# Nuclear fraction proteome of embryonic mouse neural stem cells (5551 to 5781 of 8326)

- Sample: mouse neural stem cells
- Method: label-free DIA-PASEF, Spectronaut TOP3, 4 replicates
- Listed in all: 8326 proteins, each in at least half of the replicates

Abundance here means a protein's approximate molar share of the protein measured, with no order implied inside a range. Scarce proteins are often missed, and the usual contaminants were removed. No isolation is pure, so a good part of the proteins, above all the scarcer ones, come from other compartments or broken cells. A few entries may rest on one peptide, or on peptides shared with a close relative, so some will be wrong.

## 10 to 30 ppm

| gene name | accession | protein |
| --- | --- | --- |
| Aacs | Q9D2R0 | Acetoacetyl-CoA synthetase |
| Acot6 | Q32Q92 | Acyl-coenzyme A thioesterase 6 |
| Acp6 | Q8BP40 | Lysophosphatidic acid phosphatase type 6 |
| Acy1 | Q99JW2 | Aminoacylase-1 |
| Adgrb1 | Q3UHD1 | Adhesion G protein-coupled receptor B1 |
| Adgrl1 | Q80TR1 | Adhesion G protein-coupled receptor L1 |
| Anxa7 | Q07076 | Annexin A7 |
| Apbb1 | Q9QXJ1 | Amyloid beta precursor protein binding family B member 1 |
| Araf | P04627 | Serine/threonine-protein kinase A-Raf |
| Arl2bp | Q9D385 | ADP-ribosylation factor-like protein 2-binding protein |
| Asb7 | Q91ZU0 | Ankyrin repeat and SOCS box protein 7 |
| Ascc1 | Q9D8Z1 | Activating signal cointegrator 1 complex subunit 1 |
| Ascc3 | E9PZJ8 | Activating signal cointegrator 1 complex subunit 3 |
| Atg3 | Q9CPX6 | Ubiquitin-like-conjugating enzyme ATG3 |
| Atp1a4 | Q9WV27 | Sodium/potassium-transporting ATPase subunit alpha-4 |
| Atp6v0c | P63082 | V-type proton ATPase 16 kDa proteolipid subunit c |
| B3galnt1 | Q920V1 | UDP-GalNAc:beta-1,3-N-acetylgalactosaminyltransferase 1 |
| Bace1 | P56818 | Beta-secretase 1 |
| Bag4 | Q8CI61 | BAG family molecular chaperone regulator 4 |
| Bcar1 | Q61140 | Breast cancer anti-estrogen resistance protein 1 |
| Bgn | P28653 | Biglycan |
| Boc | Q6AZB0 | Brother of CDO |
| Cacul1 | Q8R0X2 | CDK2-associated and cullin domain-containing protein 1 |
| Capn5 | O08688 | Calpain-5 |
| Ccnl1 | Q52KE7 | Cyclin-L1 |
| Ccny | Q8BGU5 | Cyclin-Y |
| Cd276 | Q8VE98 | CD276 antigen |
| Cd44 | P15379 | CD44 antigen |
| Cdca3 | Q99M54 | Cell division cycle-associated protein 3 |
| Cdk6 | Q64261 | Cyclin-dependent kinase 6 |
| Cers4 | Q9D6J1 | Ceramide synthase 4 |
| Chordc1 | Q9D1P4 | Cysteine and histidine-rich domain-containing protein 1 |
| Coa5 | Q99M07 | Cytochrome c oxidase assembly factor 5 |
| Cog5 | Q8C0L8 | Conserved oligomeric Golgi complex subunit 5 |
| Col6a2 | Q02788 | Collagen alpha-2(VI) chain |
| Coq8b | Q566J8 | Atypical kinase COQ8B, mitochondrial |
| Crat | P47934 | Carnitine O-acetyltransferase |
| Crem | P27699 | cAMP-responsive element modulator |
| Cstpp1 | Q8BHR8 | Centriolar satellite-associated tubulin polyglutamylase complex regulator 1 |
| Dbr1 | Q923B1 | Lariat debranching enzyme |
| Dcp2 | Q9CYC6 | m7GpppN-mRNA hydrolase |
| Ddx11 | Q6AXC6 | ATP-dependent DNA helicase DDX11 |
| Dedd | Q9Z1L3 | Death effector domain-containing protein |
| Dennd10 | Q9D8N2 | DENN domain-containing protein 10 |
| Dhx32 | Q8BZS9 | Putative pre-mRNA-splicing factor ATP-dependent RNA helicase DHX32 |
| Dip2a | Q8BWT5 | Disco-interacting protein 2 homolog A |
| Dmtf1 | Q8CE22 | Cyclin-D-binding Myb-like transcription factor 1 |
| Dolk | Q8R2Y3 | Dolichol kinase |
| Dvl2 | Q60838 | Segment polarity protein dishevelled homolog DVL-2 |
| Dync2i2 | Q5U4F6 | Cytoplasmic dynein 2 intermediate chain 2 |
| Dync2li1 | Q8K0T2 | Cytoplasmic dynein 2 light intermediate chain 1 |
| Eapp | Q5BU09 | E2F-associated phosphoprotein |
| Ebpl | Q9D0P0 | Emopamil-binding protein-like |
| Ecm1 | Q61508 | Extracellular matrix protein 1 |
| Efna5 | O08543 | Ephrin-A5 |
| Ehd2 | Q8BH64 | EH domain-containing protein 2 |
| Elac2 | Q80Y81 | Zinc phosphodiesterase ELAC protein 2 |
| Elmo1 | Q8BPU7 | Engulfment and cell motility protein 1 |
| Eng | Q63961 | Endoglin |
| Erap1 | Q9EQH2 | Endoplasmic reticulum aminopeptidase 1 |
| Eri1 | Q7TMF2 | 3'-5' exoribonuclease 1 |
| Esyt2 | Q3TZZ7 | Extended synaptotagmin-2 |
| Fam136a | Q9CR98 | Protein FAM136A |
| Fam193b | Q3U2K0 | Protein FAM193B |
| Fam3a | Q9D8T0 | Protein FAM3A |
| Fastkd5 | Q7TMV3 | FAST kinase domain-containing protein 5, mitochondrial |
| Fbxo30 | Q8BJL1 | F-box only protein 30 |
| Fmn2 | Q9JL04 | Formin-2 |
| Foxm1 | O08696 | Forkhead box protein M1 |
| Gemin7 | Q9CWY4 | Gem-associated protein 7 |
| Gen1 | Q8BMI4 | Flap endonuclease GEN homolog 1 |
| Glmp | Q9JHJ3 | Glycosylated lysosomal membrane protein |
| Gpam | Q61586 | Glycerol-3-phosphate acyltransferase 1, mitochondrial |
| Grk2 | Q99MK8 | Beta-adrenergic receptor kinase 1 |
| Gsn | P13020 | Gelsolin |
| Gsto1 | O09131 | Glutathione S-transferase omega-1 |
| Gys1 | Q9Z1E4 | Glycogen [starch] synthase, muscle |
| Hal | P35492 | Histidine ammonia-lyase |
| Heatr5b | Q8C547 | HEAT repeat-containing protein 5B |
| Herpud2 | Q9JJC9 | Homocysteine-responsive endoplasmic reticulum-resident ubiquitin-like domain member 2 protein |
| Hmces | Q8R1M0 | Abasic site processing protein HMCES |
| Hspa12a | Q8K0U4 | Heat shock 70 kDa protein 12A |
| Iba57 | Q8CAK1 | Iron-sulfur cluster assembly factor IBA57, mitochondrial |
| Inpp5b | Q8K337 | Type II inositol 1,4,5-trisphosphate 5-phosphatase |
| Inpp5e | Q9JII1 | Phosphatidylinositol polyphosphate 5-phosphatase type IV |
| Ipo11 | Q8K2V6 | Importin-11 |
| Itm2c | Q91VK4 | Integral membrane protein 2C |
| Itpa | Q9D892 | Inosine triphosphate pyrophosphatase |
| Jpt2 | Q6PGH2 | Jupiter microtubule associated homolog 2 |
| Jrkl | B2RRL2 | Jerky protein homolog-like |
| Kank2 | Q8BX02 | KN motif and ankyrin repeat domain-containing protein 2 |
| Katnal1 | Q8K0T4 | Katanin p60 ATPase-containing subunit A-like 1 |
| Katnb1 | Q8BG40 | Katanin p80 WD40 repeat-containing subunit B1 |
| Kctd5 | Q8VC57 | BTB/POZ domain-containing protein KCTD5 |
| Kgd4 | Q9CQX8 | Alpha-ketoglutarate dehydrogenase component 4 |
| Khnyn | Q80U38 | Protein KHNYN |
| Kifbp | Q6ZPU9 | KIF-binding protein |
| Klhl15 | A2AAX3 | Kelch-like protein 15 |
| Kyat3 | Q71RI9 | Kynurenine--oxoglutarate transaminase 3 |
| Lama2 | Q60675 | Laminin subunit alpha-2 |
| Lcorl | Q3U285 | Ligand-dependent nuclear receptor corepressor-like protein |
| Lgalsl | Q8VED9 | Galectin-related protein |
| Lmo3 | Q8BZL8 | LIM domain only protein 3 |
| Lrrc8c | Q8R502 | Volume-regulated anion channel subunit LRRC8C |
| Lyn | P25911 | Tyrosine-protein kinase Lyn |
| Mcfd2 | Q8K5B2 | Multiple coagulation factor deficiency protein 2 homolog |
| Mcm8 | Q9CWV1 | DNA helicase MCM8 |
| Me1 | P06801 | NADP-dependent malic enzyme |
| Mef2a | Q60929 | Myocyte-specific enhancer factor 2A |
| Mettl13 | Q91YR5 | eEF1A lysine and N-terminal methyltransferase |
| Mettl15 | Q9DCL4 | 12S rRNA N(4)-cytidine methyltransferase METTL15 |
| Mfap2 | P55002 | Microfibrillar-associated protein 2 |
| Mfn2 | Q80U63 | Mitofusin-2 |
| Mif4gd | Q3UBZ5 | MIF4G domain-containing protein |
| Mri1 | Q9CQT1 | Methylthioribose-1-phosphate isomerase |
| Mrnip | Q9D1F5 | MRN complex-interacting protein |
| Mrpl23 | O35972 | Large ribosomal subunit protein uL23m |
| Msto1 | Q2YDW2 | Protein misato homolog 1 |
| Mterf3 | Q8R3J4 | Transcription termination factor 3, mitochondrial |
| Mthfd2l | D3YZG8 | Bifunctional methylenetetrahydrofolate dehydrogenase/cyclohydrolase 2, mitochondrial |
| Myt1l | P97500 | Myelin transcription factor 1-like protein |
| Nampt | Q99KQ4 | Nicotinamide phosphoribosyltransferase |
| Ndst1 | Q3UHN9 | Bifunctional heparan sulfate N-deacetylase/N-sulfotransferase 1 |
| Nr1h2 | Q60644 | Oxysterols receptor LXR-beta |
| Nrn1 | Q8CFV4 | Neuritin |
| Ntrk2 | P15209 | BDNF/NT-3 growth factors receptor |
| Nubpl | Q9CWD8 | Iron-sulfur cluster transfer protein NUBPL |
| Nufip1 | Q9QXX8 | FMR1-interacting protein NUFIP1 |
| Nxn | P97346 | Nucleoredoxin |
| Nxt2 | Q3UNA4 | NTF2-related export protein 2 |
| P3h3 | Q8CG70 | Prolyl 3-hydroxylase 3 |
| Pacc1 | Q9D771 | Proton-activated chloride channel |
| Pcgf5 | Q3UK78 | Polycomb group RING finger protein 5 |
| Pcif1 | P59114 | mRNA (2'-O-methyladenosine-N(6)-)-methyltransferase |
| Pde2a | Q922S4 | cGMP-dependent 3',5'-cyclic phosphodiesterase |
| Pdp1 | Q3UV70 | [Pyruvate dehydrogenase [acetyl-transferring]]-phosphatase 1, mitochondrial |
| Peli1 | Q8C669 | E3 ubiquitin-protein ligase pellino homolog 1 |
| Pex19 | Q8VCI5 | Peroxisomal biogenesis factor 19 |
| Pigt | Q8BXQ2 | GPI-anchor transamidase component PIGT |
| Pof1b | Q8K4L4 | Protein POF1B |
| Ppif | Q99KR7 | Peptidyl-prolyl cis-trans isomerase F, mitochondrial |
| Prkd2 | Q8BZ03 | Serine/threonine-protein kinase D2 |
| Prorp | Q8JZY4 | Mitochondrial ribonuclease P catalytic subunit |
| Prpf40b | Q80W14 | Pre-mRNA-processing factor 40 homolog B |
| Psmd9 | Q9CR00 | 26S proteasome non-ATPase regulatory subunit 9 |
| Ptpa | P58389 | Serine/threonine-protein phosphatase 2A activator |
| Ptprj | Q64455 | Receptor-type tyrosine-protein phosphatase eta |
| Ptprk | P35822 | Receptor-type tyrosine-protein phosphatase kappa |
| Rabggtb | P53612 | Geranylgeranyl transferase type-2 subunit beta |
| Ralgps1 | A2AR50 | Ras-specific guanine nucleotide-releasing factor RalGPS1 |
| Reep5 | Q60870 | Receptor expression-enhancing protein 5 |
| Rela | Q04207 | Transcription factor p65 |
| Reln | Q60841 | Reelin |
| Rida | P52760 | 2-iminobutanoate/2-iminopropanoate deaminase |
| Rims2 | Q9EQZ7 | Regulating synaptic membrane exocytosis protein 2 |
| Rlbp1 | Q9Z275 | Retinaldehyde-binding protein 1 |
| Rnaseh2c | Q9CQ18 | Ribonuclease H2 subunit C |
| Rnd2 | Q9QYM5 | Rho-related GTP-binding protein RhoN |
| Rnf25 | Q9QZR0 | E3 ubiquitin-protein ligase RNF25 |
| Robo1 | O89026 | Roundabout homolog 1 |
| Rogdi | Q3TDK6 | Protein rogdi homolog |
| Rps6ka6 | Q7TPS0 | Ribosomal protein S6 kinase alpha-6 |
| Rraga | Q80X95 | Ras-related GTP-binding protein A |
| Rras2 | P62071 | Ras-related protein R-Ras2 |
| Rrn3 | B2RS91 | RNA polymerase I-specific transcription initiation factor RRN3 |
| Rwdd1 | Q9CQK7 | RWD domain-containing protein 1 |
| Rxra | P28700 | Retinoic acid receptor RXR-alpha |
| S1pr1 | O08530 | Sphingosine 1-phosphate receptor 1 |
| Samd14 | Q8K070 | Sterile alpha motif domain-containing protein 14 |
| Scd1 | P13516 | Acyl-CoA desaturase 1 |
| Sdc3 | Q64519 | Syndecan-3 |
| Sec11c | Q9D8V7 | Signal peptidase complex catalytic subunit SEC11C |
| Sec24a | Q3U2P1 | Protein transport protein Sec24A |
| Secisbp2l | Q6A098 | Selenocysteine insertion sequence-binding protein 2-like |
| Sft2d2 | Q8VD57 | Vesicle transport protein SFT2B |
| Ski | Q60698 | Ski oncogene |
| Slain1 | Q68FF7 | SLAIN motif-containing protein 1 |
| Slc38a10 | Q5I012 | Solute carrier family 38 member 10 |
| Smo | P56726 | Protein smoothened |
| Snap29 | Q9ERB0 | Synaptosomal-associated protein 29 |
| Snx4 | Q91YJ2 | Sorting nexin-4 |
| Sorbs3 | Q9R1Z8 | Vinexin |
| Spc25 | Q3UA16 | Kinetochore protein Spc25 |
| Spr | Q64105 | Sepiapterin reductase |
| Spty2d1 | Q68FG3 | Protein SPT2 homolog |
| Ss18l2 | Q9D174 | SS18-like protein 2 |
| St8sia2 | O35696 | Alpha-2,8-sialyltransferase 8B |
| Svip | Q3UZP4 | Small VCP/p97-interacting protein |
| Swap70 | Q6A028 | Switch-associated protein 70 |
| Sytl3 | Q99N48 | Synaptotagmin-like protein 3 |
| Tbc1d5 | Q80XQ2 | TBC1 domain family member 5 |
| Tbce | Q8CIV8 | Tubulin-specific chaperone E |
| Tceanc2 | Q8R2M0 | Transcription elongation factor A N-terminal and central domain-containing protein 2 |
| Tent2 | Q91YI6 | Poly(A) RNA polymerase GLD2 |
| Timm10b | Q9WV96 | Mitochondrial import inner membrane translocase subunit Tim10 B |
| Tle5 | P63002 | TLE family member 5 |
| Tmem70 | Q921N7 | Transmembrane protein 70, mitochondrial |
| Tnks | Q6PFX9 | Poly [ADP-ribose] polymerase tankyrase-1 |
| Tpp1 | O89023 | Tripeptidyl-peptidase 1 |
| Tprg1l | Q9DBS2 | Tumor protein p63-regulated gene 1-like protein |
| Tram2 | Q924Z5 | Translocating chain-associated membrane protein 2 |
| Trappc1 | Q5NCF2 | Trafficking protein particle complex subunit 1 |
| Trappc5 | Q9CQA1 | Trafficking protein particle complex subunit 5 |
| Trim32 | Q8CH72 | E3 ubiquitin-protein ligase TRIM32 |
| Trim39 | Q9ESN2 | E3 ubiquitin-protein ligase TRIM39 |
| Trim56 | Q80VI1 | E3 ubiquitin-protein ligase TRIM56 |
| Tshz3 | Q8CGV9 | Teashirt homolog 3 |
| Tspan33 | Q8R3S2 | Tetraspanin-33 |
| Uba6 | Q8C7R4 | Ubiquitin-like modifier-activating enzyme 6 |
| Ube2q1 | Q7TSS2 | Ubiquitin-conjugating enzyme E2 Q1 |
| Ube3c | Q80U95 | Ubiquitin-protein ligase E3C |
| Ubl3 | Q9Z2M6 | Ubiquitin-like protein 3 |
| Ugp2 | Q91ZJ5 | UTP--glucose-1-phosphate uridylyltransferase |
| Ugt8 | Q64676 | 2-hydroxyacylsphingosine 1-beta-galactosyltransferase |
| Urod | P70697 | Uroporphyrinogen decarboxylase |
| Usp30 | Q3UN04 | Ubiquitin carboxyl-terminal hydrolase 30 |
| Usp45 | Q8K387 | Ubiquitin carboxyl-terminal hydrolase 45 |
| Vcpip1 | Q8CDG3 | Deubiquitinating protein VCPIP1 |
| Vps13a | Q5H8C4 | Intermembrane lipid transfer protein VPS13A |
| Vps26a | P40336 | Vacuolar protein sorting-associated protein 26A |
| Whr1 | Q9JHN8 | Winged helix repair factor 1 |
| Wipf1 | Q8K1I7 | WAS/WASL-interacting protein family member 1 |
| Wwp1 | Q8BZZ3 | NEDD4-like E3 ubiquitin-protein ligase WWP1 |
| Yipf6 | Q8BR70 | Protein YIPF6 |
| Zbtb22 | Q9Z0G7 | Zinc finger and BTB domain-containing protein 22 |
| Zbtb43 | Q9DAI4 | Zinc finger and BTB domain-containing protein 43 |
| Zdhhc5 | Q8VDZ4 | Palmitoyltransferase ZDHHC5 |
| Znf689 | Q8BKK5 | Zinc finger protein 689 |
| Znf800 | Q0VEE6 | Zinc finger protein 800 |
| Znfx1 | Q8R151 | NFX1-type zinc finger-containing protein 1 |
| Zswim9 | Q6DI92 | Uncharacterized protein ZSWIM9 |